Title: Matrilin-4 (Matn4) in Mus musculus

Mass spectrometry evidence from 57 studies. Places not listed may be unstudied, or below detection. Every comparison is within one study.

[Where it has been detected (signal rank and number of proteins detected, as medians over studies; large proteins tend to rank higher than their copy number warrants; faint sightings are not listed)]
- cochlea; #64 of 1500 (1 study)
- forepaw; #250 of 3500 (1 study)
- cornea; #410 of 1100 (1 study)
- cornea (Mus musculus with Homo sapiens); #490 of 830 (1 study)
- bronchoalveolar lavage fluid; #780 of 1300 (2 studies, 510 to 1000)
- blood myeloid cells; #2000 of 6000 (1 study)
- striatum; #2800 of 7800 (3 studies, 2400 to 5300)
- dentate gyrus; #2200 of 4700 (1 study)
- hippocampus; #2700 of 6300 (10 studies, middle half 2600 to 3500)
- calvaria; #2300 of 4600 (1 study)
- hippocampal graft (Homo sapiens with Mus musculus); #3200 of 7600 (1 study)
- spinal cord; #2800 of 5300 (2 studies, 1500 to 4000)
- colon; #2700 of 4800 (1 study)
- brainstem; #2300 of 3300 (1 study)
- soleus muscle; #2900 of 5100 (2 studies, 2800 to 2900)
- embryo head; #3500 of 7400 (1 study)
- cerebellum; #3600 of 6900 (1 study)
- brain; #3400 of 6300 (10 studies, middle half 3100 to 3900)
- cerebral cortex; #3900 of 6900 (4 studies, 3000 to 4100)
- thalamus; #4600 of 8800 (1 study)
- lung; #4200 of 6600 (6 studies, 2700 to 5400)
- pancreas; #5200 of 7900 (1 study)
- large intestine; #5000 of 7300 (1 study)
- thoracic aorta; #5400 of 7900 (1 study)

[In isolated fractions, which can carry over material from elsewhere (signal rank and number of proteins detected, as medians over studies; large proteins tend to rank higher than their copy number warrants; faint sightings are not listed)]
- MC3T3-E1 osteoblasts, extracellular vesicles; #39 of 650 (1 study)
- cerebral cortex, synaptic fraction; #360 of 1700 (1 study)

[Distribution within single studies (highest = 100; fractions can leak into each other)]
- hippocampus 100, cerebral cortex 57, cerebellum 25
- brain 100, lung 50, large intestine 50

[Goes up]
- Pex2 knockout vs control, in brainstem of 10-day-old mice: 1.5× (n=5)
- Cstb knockout vs wild type, in cerebellar synaptosomes of postnatal day 14 mice: 3.6× (n=5)
- neonatal vs normal-hearing adult, in cochleae of male BALB/c mice vs cochleae of adult male BALB/c mice: 390× (n=3)
- lysolecithin lesion at 14 dpi vs no injection, in corpus callosum of mice: 1.6× (n=5)
- bleomycin-induced fibrosis at day 28 vs healthy day 0, in lung tissue of mice: 2.7× (n=4)
- bleomycin vs saline, in Vcan heterozygous mice, in lung tissue of mice: 2.8× (n=3)
- cerulein-induced acute pancreatitis vs sham, in pancreas of mice: 1.6× (n=6)
- oim/oim vs wild type, C57BL/6J background, in tail tendon of 18-week-old female C57BL/6J mice, high-salt and SDS extract fraction: 2.9× (n=3)
- Col1a2 null (tm1b) vs wild type, C57BL/6N background, in tail tendon of 18-week-old female C57BL/6N mice, high-salt and SDS extract fraction: quantified only in Col1a2 null (n=3)

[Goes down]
- day 15 vs day 13, in amniotic fluid of mouse fetuses: 1.9× (n=3)
- 14-week-old vs 4-week-old females, in sciatic nerve of C57BL/6J mice: 2.1× (n=3)

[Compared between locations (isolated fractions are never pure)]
- hippocampus vs cerebral cortex, in Mus musculus: 2× higher (n=16)